== C1QA Complement C1q subcomponent subunit A, Felis catus ==

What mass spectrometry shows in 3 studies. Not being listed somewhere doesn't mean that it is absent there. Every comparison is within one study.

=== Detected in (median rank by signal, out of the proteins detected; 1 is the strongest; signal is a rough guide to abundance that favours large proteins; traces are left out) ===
blood serum — rank 120 of 1600 (1 study)

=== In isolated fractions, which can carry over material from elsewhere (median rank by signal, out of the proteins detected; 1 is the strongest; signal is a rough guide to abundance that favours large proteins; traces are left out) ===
blood plasma, extracellular vesicles — rank 23 of 120 (1 study)
kidney, amyloid fibril extract — rank 110 of 390 (1 study)